# XP_003129218.4 – ATP-binding cassette sub-family E member 1 isoform X2, Sus scrofa

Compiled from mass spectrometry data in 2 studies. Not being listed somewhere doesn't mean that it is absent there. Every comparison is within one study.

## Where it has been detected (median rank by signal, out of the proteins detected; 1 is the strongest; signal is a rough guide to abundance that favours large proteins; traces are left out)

• muscle satellite cells | rank 680 of 2700 (1 study)
• skeletal muscle (upper arm) | rank 960 of 1600 (1 study)
• skeletal muscle (thigh) | rank 1000 of 1700 (1 study)
• skeletal muscle | rank 1200 of 2100 (1 study)